RBMX RNA binding motif protein X-linked in Sus scrofa

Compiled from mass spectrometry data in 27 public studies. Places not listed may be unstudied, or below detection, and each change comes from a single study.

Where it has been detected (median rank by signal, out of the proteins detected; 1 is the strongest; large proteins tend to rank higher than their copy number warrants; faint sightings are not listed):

pancreatic ductal organoids [#310 of 8300 (1 study)]
pancreas [#390 of 6500 (2 studies, 320 to 460)]
peripheral blood mononuclear cells [#320 of 2800 (1 study)]
ileum [#400 of 3300 (1 study)]
endometrium [#520 of 5100 (1 study)]
airway leukocytes [#370 of 2400 (1 study)]
lung [#510 of 4600 (1 study)]
kidney [#510 of 3300 (1 study)]
duodenum [#550 of 3500 (1 study)]
IPEC-J2 cells (Sus scrofa with Salmonella enterica) [#430 of 2100 (1 study)]
glomerulus [#360 of 1400 (1 study)]
granulosa cells [#590 of 3700 (2 studies, 560 to 620)]
liver [#740 of 5600 (1 study)]
distal colon [#580 of 3200 (1 study)]
IPEC-J2 cells [#470 of 2000 (1 study)]
anterior pituitary cells [#850 of 6400 (1 study)]
bladder urothelium [#260 of 490 (1 study)]
right atrium [#870 of 5200 (1 study)]
right ventricle [#880 of 5000 (1 study)]
left atrium [#900 of 5200 (1 study)]
cecum [#750 of 3500 (1 study)]
lung [#650 of 2400 (1 study)]
left ventricle [#990 of 5000 (1 study)]
lung lower lobe [#830 of 3200 (1 study)]
lung upper lobe [#850 of 2900 (1 study)]
breast [#740 of 2200 (1 study)]
proximal colon [#970 of 3500 (1 study)]
jejunum [#1000 of 3500 (1 study)]
stomach fundus [#880 of 2400 (1 study)]
cerebral cortex [#1300 of 4600 (1 study)]
caudate nucleus [#1300 of 5100 (1 study)]
stomach pylorus [#1100 of 3000 (1 study)]
small intestine submucosa [#760 of 1300 (1 study)]
jejunum [#810 of 1300 (1 study)]
jejunum (Sus scrofa domesticus with Porcine epidemic diarrhea virus) [#830 of 1300 (1 study)]
heart [#1200 of 2400 (1 study)]
vocal fold [#1100 of 1600 (1 study)]
heart left ventricle [#1400 of 2400 (2 studies, 880 to 1900)]
skeletal muscle [#1600 of 3000 (1 study)]
artery [#1400 of 2100 (1 study)]

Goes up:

Duchenne muscular dystrophy model (DMD exon 52 deletion) vs wild type, in skeletal muscle (tibialis cranialis) of 3.5-month-old pigs: 1.5x (n=3)

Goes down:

240 days vs 60 days of age, in backfat of Ningxiang barrow pigs: 1.3x (n=3)